## Enterococcus faecalis rpsC (Small ribosomal subunit protein uS3)

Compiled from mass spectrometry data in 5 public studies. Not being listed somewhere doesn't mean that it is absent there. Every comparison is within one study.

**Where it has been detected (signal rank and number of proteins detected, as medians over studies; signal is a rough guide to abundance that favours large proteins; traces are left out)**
  cultured cells | rank 64 of 1700 (3 studies, 35 to 150)
  biofilm (Proteus mirabilis with Enterococcus faecalis) | rank 130 of 5000 (1 study)

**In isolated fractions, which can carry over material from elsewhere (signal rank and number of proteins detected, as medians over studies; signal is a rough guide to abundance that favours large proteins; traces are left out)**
  cultured cells, soluble fraction | rank 20 of 1500 (1 study)